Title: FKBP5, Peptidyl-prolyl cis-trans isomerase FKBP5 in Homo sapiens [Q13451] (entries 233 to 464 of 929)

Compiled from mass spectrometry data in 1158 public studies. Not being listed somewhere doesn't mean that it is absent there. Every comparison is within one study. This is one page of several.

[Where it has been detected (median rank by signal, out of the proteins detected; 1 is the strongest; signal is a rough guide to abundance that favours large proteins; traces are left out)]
  iPSC-derived astrocytes (Homo sapiens with JC polyomavirus): #1400 of 7600 (1 study)
  MDA-MB-468 cells: #1200 of 6200 (4 studies, 1100 to 1800)
  HMEC-1 cells: #930 of 3300 (1 study)
  HEK293 Flp-In cells: #1500 of 8400 (1 study)
  proximal tubular epithelial cells: #1300 of 6400 (1 study)
  cancer cell lines: #1400 of 6900 (2 studies, 480 to 2200)
  HCC1937 cells: #1000 of 4100 (1 study)
  breast: #1100 of 4200 (4 studies, 1100 to 3000)
  fibroblasts (Homo sapiens with Human betaherpesvirus 5): #1400 of 6900 (1 study)
  VL-17A cells: #1300 of 6100 (1 study)
  umbilical vein endothelial cells: #1100 of 4100 (6 studies, 230 to 2600)
  SK-N-BE(2)-C cells: #1100 of 4700 (1 study)
  LNCaP cells: #1200 of 5000 (8 studies, middle half 660 to 1400)
  monocytes (Homo sapiens with Zika virus): #880 of 2800 (1 study)
  NLF cells: #990 of 3600 (1 study)
  glioblastoma stem cells: #970 of 3400 (1 study)
  iPSC-derived endothelial cells: #1400 of 6700 (1 study)
  primary hepatocytes: #1200 of 4900 (3 studies, 730 to 1300)
  ML-2 cells: #1300 of 5800 (1 study)
  Calu-3 cells (Homo sapiens with Severe acute respiratory syndrome coronavirus 2): #1400 of 7400 (3 studies, 1400 to 3100)
  THP-1 cells: #1100 of 4600 (18 studies, middle half 960 to 1300)
  MM6 cells: #1300 of 5900 (1 study)
  kidney tubulointerstitium: #1400 of 6800 (1 study)
  Merkel cell carcinoma xenograft tumor (Homo sapiens with Mus musculus): #1700 of 11000 (1 study)
  Hep3B2.1-7 cells: #1400 of 6600 (1 study)
  macrophages: #1000 of 3600 (2 studies)
  NBL-S cells: #1100 of 3900 (1 study)
  THP-1 cells (Homo sapiens with Semliki Forest virus): #1200 of 4900 (1 study)
  prostate cancer organoids: #1400 of 7100 (1 study)
  RPTEC/TERT1 cells: #980 of 3300 (2 studies, 930 to 1000)
  spleen: #980 of 3200 (1 study)
  PNT1A cells: #1300 of 5300 (1 study)
  mature monocyte-derived dendritic cells (Homo sapiens with human herpesvirus 1): #1100 of 3800 (1 study)
  regulatory T cells: #970 of 3100 (1 study)
  IMR-32 cells: #980 of 3200 (1 study)
  MM.1S cells: #1300 of 5600 (8 studies, middle half 880 to 1500)
  kidney cortex: #1200 of 4600 (2 studies, 1100 to 1300)
  placenta barrier model: #1500 of 7000 (1 study)
  PL-21 cells: #1300 of 5700 (1 study)
  chronic lymphocytic leukemia cells: #1100 of 3800 (3 studies, 960 to 1300)
  adipocytes: #1100 of 3700 (2 studies, 160 to 2000)
  K029A cells: #1400 of 6600 (1 study)
  KCNR cells: #1600 of 8700 (1 study)
  SW480 cells: #1400 of 6700 (8 studies, middle half 940 to 1800)
  pancreatic tumor: #1500 of 7600 (3 studies, 1500 to 1700)
  bronchoalveolar lavage fluid (Homo sapiens with Severe acute respiratory syndrome coronavirus 2): #480 of 720 (1 study)
  HUVEC: #1400 of 6300 (6 studies, 820 to 2300)
  neural stem cell spheroids: #920 of 2600 (1 study)
  monocyte-derived macrophages: #1300 of 5000 (8 studies, middle half 1000 to 1700)
  1BR3-hTERT cells: #1600 of 7400 (1 study)
  BE(2)-C cells: #1300 of 5400 (2 studies, 920 to 1700)
  brain endothelial cells: #1700 of 8500 (1 study)
  nasal epithelium ALI culture (Homo sapiens with Severe acute respiratory syndrome coronavirus 2): #1200 of 4300 (1 study)
  HEK293A cells: #1200 of 4400 (1 study)
  DKFZ-BT66 cells: #1400 of 5700 (1 study)
  MKL-1 cells (Homo sapiens with Merkel cell polyomavirus): #1100 of 3900 (1 study)
  cultured cancer cells: #1700 of 8300 (1 study)
  THP-1 macrophages: #1300 of 4800 (8 studies, middle half 930 to 1800)
  pancreas: #1500 of 6200 (3 studies, 1200 to 3600)
  HepG2 cells: #1400 of 6000 (20 studies, middle half 1000 to 1800)
  SK-MEL-147 cells: #1700 of 8000 (1 study)
  bone marrow mesenchymal progenitor cells: #1100 of 3500 (1 study)
  LX-2 cells: #1600 of 7300 (2 studies)
  prostate tumor xenograft: #740 of 1500 (1 study)
  cartilage chondrocytes: #1100 of 3100 (1 study)
  WaGa cells (Homo sapiens with Merkel cell polyomavirus): #1200 of 4200 (1 study)
  lung tumor: #1400 of 5700 (4 studies, 1200 to 2600)
  HEK293 cells: #1400 of 5500 (52 studies, middle half 1100 to 1800)
  Mono-Mac-6 cells: #1500 of 6000 (1 study)
  iPSC-derived microglia: #1500 of 6500 (3 studies, 1500 to 2700)
  gingival epithelial cells: #650 of 1100 (1 study)
  neutrophils: #1000 of 2900 (5 studies, 770 to 1400)
  B cells: #1300 of 4900 (2 studies, 1100 to 1600)
  retinal pigment epithelium: #1600 of 7100 (1 study)
  colon submucosa/wall: #1100 of 3000 (1 study)
  Caco-2 cells: #1500 of 5700 (4 studies, 760 to 2600)
  meningioma: #900 of 2100 (1 study)
  differentiated neural progenitor cells: #1500 of 5900 (1 study)
  HepAD38 cells: #1300 of 4400 (1 study)
  NCI-H1975 cells: #1400 of 5500 (2 studies, 1100 to 1700)
  KYSE-270 cells: #1800 of 8300 (1 study)
  nasal epithelium ALI culture: #1300 of 4300 (1 study)
  3D bone model: #1100 of 3300 (1 study)
  craniopharyngioma: #1400 of 5300 (1 study)
  pancreatic cancer cell lines: #1200 of 3500 (1 study)
  tumor: #1600 of 6200 (1 study)
  Huh7 cells (Homo sapiens with Severe acute respiratory syndrome coronavirus 2): #1700 of 7600 (1 study)
  head and neck squamous cell carcinoma tumor: #1900 of 9200 (1 study)
  prostate cancer cells: #1800 of 8400 (2 studies, 700 to 2900)
  liver endothelial cells: #1800 of 8400 (1 study)
  brain microvascular endothelial cells: #1400 of 4900 (5 studies, 1200 to 1500)
  heart left ventricle: #1500 of 5600 (2 studies, 1100 to 1900)
  ECRF24 cells: #1200 of 3300 (1 study)
  visceral adipose tissue: #980 of 2400 (2 studies, 760 to 1200)
  kidney: #1300 of 4200 (4 studies, 1100 to 1900)
  breast tumor: #1400 of 4600 (5 studies, 740 to 2500)
  glioma stem cells: #1700 of 7000 (3 studies, 1500 to 2700)
  HEK293T cells: #1500 of 5400 (43 studies, middle half 1200 to 1700)
  lymph node: #920 of 2000 (1 study)
  HAP1 cells: #1700 of 7000 (12 studies, middle half 1300 to 2100)
  DKFZ-BT40 cells: #1500 of 5600 (1 study)
  ovary: #1200 of 3600 (2 studies, 1200 to 1300)
  astrocytes: #1300 of 4000 (2 studies, 1100 to 1500)
  induced pluripotent stem cells: #1800 of 7300 (17 studies, middle half 1100 to 2200)
  LNCaP-abl cells: #900 of 1900 (1 study)
  keratinocytes: #1300 of 4000 (5 studies, 620 to 1700)
  OECM-1 cells: #1700 of 6700 (1 study)
  MDA-MB-415 cells: #1300 of 4000 (1 study)
  trophectoderm-like cells: #2000 of 8600 (1 study)
  CD8+ T cell clones: #1100 of 2800 (1 study)
  MFM223 and MDA-MB-231 cells: #1800 of 6900 (1 study)
  A549 cells (Homo sapiens with Influenza A virus): #1800 of 7100 (4 studies, 1700 to 3900)
  outer annulus fibrosus: #830 of 1500 (1 study)
  liver: #1500 of 4800 (18 studies, middle half 1300 to 1500)
  HFFF2 cells (Homo sapiens with Human betaherpesvirus 5): #1800 of 6800 (1 study)
  cardiac fibroblasts: #1100 of 2400 (1 study)
  T24 cells: #1600 of 5700 (3 studies, 980 to 4200)
  H9 embryonic stem cells: #1500 of 4600 (1 study)
  MDA-MB-231 cells: #1500 of 4800 (30 studies, middle half 1100 to 2000)
  microglia: #1900 of 7200 (1 study)
  MCF-7 cells: #1600 of 5200 (26 studies, middle half 1100 to 1900)
  skin organoid epidermis: #1800 of 7100 (1 study)
  CHLA-266 cells: #1100 of 2700 (1 study)
  MAST109 cells: #2100 of 8700 (1 study)
  143B cells: #1500 of 4500 (1 study)
  BT40 cells: #1500 of 4600 (1 study)
  T-REx-293 cells: #1900 of 7100 (2 studies, 1700 to 2000)
  293T cells: #1600 of 5400 (2 studies, 1100 to 2100)
  hepatocyte spheroids: #1300 of 3200 (3 studies, 690 to 1300)
  451Lu cells: #1400 of 4000 (1 study)
  QBI-293 cells: #1800 of 7000 (1 study)
  meninges: #1100 of 2400 (1 study)
  bone marrow reticulocytes: #930 of 1700 (1 study)
  SNU-423 cells: #1800 of 6600 (1 study)
  C1R cells: #1100 of 2200 (1 study)
  synovial fibroblasts: #1400 of 4100 (2 studies, 1200 to 1700)
  SW1463 cells: #2100 of 8600 (1 study)
  neural progenitor cells: #1800 of 6500 (4 studies, 710 to 3700)
  iPS cells: #1400 of 3800 (4 studies, 930 to 2500)
  embryonic stem cells: #1900 of 7200 (5 studies, 300 to 2500)
  liver metastasis: #1900 of 7000 (1 study)
  platelets: #1300 of 3500 (4 studies, 810 to 1600)
  skin mast cells: #1200 of 2900 (1 study)
  D283 Med cells: #2200 of 9600 (1 study)
  cardiac microtissue: #1300 of 3300 (1 study)
  blood neutrophils: #1400 of 4000 (7 studies, 1200 to 2500)
  HEK293T cells (Homo sapiens with Severe acute respiratory syndrome coronavirus 2): #1600 of 5200 (1 study)
  adipose tissue mast cells: #1200 of 3000 (1 study)
  melanoma: #2000 of 7300 (3 studies, 1100 to 2300)
  trigeminal ganglion: #1100 of 2300 (1 study)
  SW48 cells: #1300 of 3400 (1 study)
  lung endothelial cells: #2100 of 8500 (1 study)
  OVCAR-8 cells: #1800 of 6300 (2 studies, 1200 to 2400)
  H441 cells: #2000 of 7600 (3 studies, 1600 to 2300)
  Huh7 xenograft tumor (Homo sapiens with Mus musculus): #1500 of 4400 (1 study)
  induced neurons: #1900 of 6700 (4 studies, 1200 to 2900)
  HT-1080 cells: #1800 of 6200 (4 studies, 990 to 2200)
  bronchial epithelial cells: #1400 of 3600 (2 studies, 780 to 2000)
  dentate gyrus: #1600 of 4900 (1 study)
  AC16 cells: #1900 of 6500 (2 studies, 1700 to 2000)
  patient-derived glioblastoma cells: #1500 of 4100 (1 study)
  LS174T cells: #1800 of 6000 (1 study)
  hTERT RPE-1 cells: #2100 of 7800 (2 studies, 1600 to 2500)
  osteoblasts: #2000 of 7100 (1 study)
  COR-L24 cells: #2200 of 8500 (1 study)
  kidney endothelial cells: #2200 of 8500 (1 study)
  A549 cells: #1900 of 6500 (24 studies, middle half 1600 to 2500)
  EA.hy926 cells: #2100 of 7900 (2 studies, 1800 to 2400)
  lung: #1300 of 3200 (10 studies, middle half 920 to 1600)
  right atrium: #1700 of 5200 (2 studies, 1500 to 1900)
  diffuse intrinsic pontine glioma cells: #1200 of 2600 (1 study)
  skin-derived mast cells: #1500 of 4100 (1 study)
  NCI-H1568 cells: #2000 of 7200 (1 study)
  articular chondrocytes: #2000 of 7200 (1 study)
  epithelial cells: #1300 of 2900 (1 study)
  BLM cells: #2100 of 7700 (1 study)
  HMC3 cells: #2200 of 8100 (2 studies, 1700 to 2600)
  ileum: #1400 of 3500 (1 study)
  hepatocytes: #1500 of 4100 (7 studies, 1200 to 2000)
  A-498 cells: #1800 of 5300 (2 studies, 1400 to 2100)
  subcutaneous adipose tissue: #1500 of 3900 (3 studies, 1100 to 1600)
  iPSC-derived cardiac cells: #2000 of 6800 (1 study)
  Panc-1 cells: #1900 of 6200 (6 studies, 1400 to 3500)
  HT-29 cells: #2100 of 7500 (5 studies, 520 to 3900)
  pancreatic islets: #1700 of 4700 (3 studies, 1500 to 2300)
  pheochromocytoma cells: #1500 of 3600 (1 study)
  colon cancer cells: #1900 of 6100 (1 study)
  LS1034 cells: #2200 of 7900 (1 study)
  cardiac endothelial cells: #2300 of 8400 (1 study)
  iPSC-derived cardiomyocyte differentiation culture: #1600 of 4400 (1 study)
  A549-ACE2 cells (Homo sapiens with Severe acute respiratory syndrome coronavirus 2): #1900 of 5700 (3 studies, 1800 to 3200)
  U251 cells: #2000 of 6600 (2 studies)
  U2OS cells: #2000 of 6700 (12 studies, middle half 1600 to 2900)
  RCC4 cells: #2000 of 6300 (1 study)
  NCI-H660 cells: #2400 of 9500 (1 study)
  SCC-25 cells: #1400 of 3300 (1 study)
  blood serum: #920 of 1300 (1 study)
  skin: #1500 of 3400 (9 studies, middle half 1300 to 2100)
  oral squamous cell carcinoma: #1700 of 4600 (1 study)
  pancreatic duct-like organoids: #1800 of 5000 (2 studies, 1400 to 2200)
  A549-ACE2 cells: #1900 of 5700 (3 studies, 1800 to 3300)
  pancreatic cancer cells: #2000 of 6300 (3 studies, 1300 to 2300)
  A549-hACE2 cells (Homo sapiens with Severe acute respiratory syndrome coronavirus 2): #2100 of 6700 (1 study)
  ovarian tumor: #2200 of 7300 (3 studies, 1200 to 2600)
  GAMG cells: #2100 of 7000 (2 studies, 2000 to 2300)
  SW1990 cells: #2100 of 7000 (1 study)
  colorectal cancer organoids: #2000 of 6200 (3 studies, 990 to 2900)
  SH-SY5Y cells: #2200 of 7500 (13 studies, middle half 1600 to 2600)
  fibroblastic foci: #1300 of 2700 (1 study)
  bone marrow mesenchymal stromal cells: #2000 of 5800 (1 study)
  bronchial epithelial cells (Homo sapiens with Severe acute respiratory syndrome-related coronavirus): #1900 of 5400 (1 study)
  Ewing sarcoma xenograft tumors (Homo sapiens with Mus musculus): #1900 of 5600 (1 study)
  lung adenocarcinoma cells: #2200 of 7100 (2 studies, 1900 to 2500)
  skeletal muscle: #1800 of 4700 (3 studies, 1100 to 3300)
  dermal microvascular endothelial cells: #2100 of 6700 (2 studies, 470 to 3800)
  HFFF-TERT fibroblasts (Homo sapiens with human cytomegalovirus): #2000 of 5800 (1 study)
  A549-hACE2 cells: #2100 of 6700 (1 study)
  glomerulus: #1100 of 1900 (3 studies, 1100 to 1300)
  urinary bladder: #1800 of 4600 (1 study)
  soleus muscle: #1800 of 4700 (2 studies, 1300 to 2400)
  iPSC-derived macrophages: #1900 of 5300 (3 studies, 1500 to 3000)
  bronchial epithelial cells (Homo sapiens with Severe acute respiratory syndrome coronavirus 2): #1900 of 5400 (1 study)
  SUIT-2 cells: #1300 of 2300 (2 studies, 1200 to 1400)
  internal thoracic artery endothelial cells: #1500 of 3000 (1 study)
  glioblastoma tumor: #1500 of 3100 (1 study)
  vertebra: #2000 of 5700 (1 study)
  femoral artery: #1600 of 3600 (1 study)
  Huh7 cells: #2300 of 7300 (10 studies, middle half 1700 to 2700)
  lentoid bodies: #2500 of 8700 (1 study)
  Huh1 cells: #2100 of 5900 (2 studies, 1800 to 2300)
  hESC-derived organoids: #2300 of 7200 (1 study)
  intrahepatic cholangiocarcinoma cell lines: #1400 of 2700 (1 study)